Title: Escherichia coli Uncharacterized oxidoreductase YhhX (yhhX) [P46853]

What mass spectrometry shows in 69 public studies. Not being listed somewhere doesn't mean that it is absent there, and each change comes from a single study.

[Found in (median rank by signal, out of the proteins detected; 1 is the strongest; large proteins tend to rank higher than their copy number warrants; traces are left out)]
biofilm	rank 600 of 2100 (2 studies, 570 to 630)
cultured cells (Escherichia coli with Escherichia virus T7)	rank 740 of 2700 (1 study)
adhered cells	rank 480 of 1000 (1 study)
cultured cells	rank 670 of 1700 (61 studies, middle half 560 to 870)
cultured cells (Escherichia coli with Piromyces finnis)	rank 680 of 1600 (1 study)
cultured cells (Escherichia coli with Eggerthella lenta)	rank 730 of 1300 (1 study)
cultured cells (Escherichia coli with Escherichia phage hildybeyeler)	rank 1000 of 2400 (1 study)

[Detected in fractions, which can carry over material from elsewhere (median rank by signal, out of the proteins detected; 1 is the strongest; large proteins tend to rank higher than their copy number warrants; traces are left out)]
cultured cells, soluble fraction	rank 560 of 2100 (1 study)

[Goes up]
Escherichia coli K-12 DH5α cells grown in M9LB medium; early stationary phase vs exponential phase: 1.5-fold (n=3)
OOPS interphase (protein-RNA adducts) from UV-cross-linked Escherichia coli K-12 DH5α cells grown in M9LB medium; early stationary phase vs exponential phase: 1.7-fold (n=3)
human SNU-C5 colorectal cancer cells; EPEC-1 infection (2 h) vs uninfected: 12-fold (n=2)
human SNU-C5 colorectal cancer cells; EPEC-1 TirAA infection (2 h) vs uninfected: 14-fold (n=2)

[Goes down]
Escherichia coli W3110 Δrha cells carrying a rhamnose-inducible expression vector, grown in LB; periplasmic hGH production (DsbA signal peptide) vs empty vector: 4.2-fold (n=3)
Escherichia coli W3110 Δrha cells carrying a rhamnose-inducible expression vector, grown in LB; periplasmic hGH production (Hbp signal peptide) vs empty vector: 1.6-fold (n=3)
Escherichia coli W3110 Δrha cells carrying a rhamnose-inducible expression vector, grown in LB; periplasmic hGH production (OmpA signal peptide) vs empty vector: 1.5-fold (n=3)
uropathogenic Escherichia coli CFT073 cells grown in MOPS glucose minimal medium; fur ryhB double deletion vs wild type, anaerobic growth: 2.3-fold (n=3)
uropathogenic Escherichia coli CFT073 cells grown in MOPS glucose minimal medium; aerobic vs anaerobic growth, wild type: 1.5-fold (n=3)
Escherichia coli K-12 MG1655 cells grown in MOPS glucose minimal medium; aerobic vs anaerobic growth, wild type: 1.6-fold (n=3)
extraintestinal pathogenic Escherichia coli strain UTI89 grown in LB to mid-log phase; miaA deletion vs wild type: 1.7-fold (n=3)
Escherichia coli K-12 MG1655 cells grown in Gutnick minimal medium and nitrogen-starved for 24 h; hfq deletion vs wild type: 1.9-fold (n=3)
Escherichia coli BLR(DE3) cells grown in Luria Bertani broth; stationary phase (22 h) vs exponential phase (3 h): 5.3-fold (n=5)

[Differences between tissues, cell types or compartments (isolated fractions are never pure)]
Escherichia coli K-12 MG1655 cells grown in LB to early stationary phase; Tris/Triton X-100-soluble fraction vs Tris-soluble fraction: quantified only in Tris-soluble (n=3)
Escherichia coli cultured cells; outer membrane vesicles vs parent whole bacteria: 3.5-fold lower (n=3)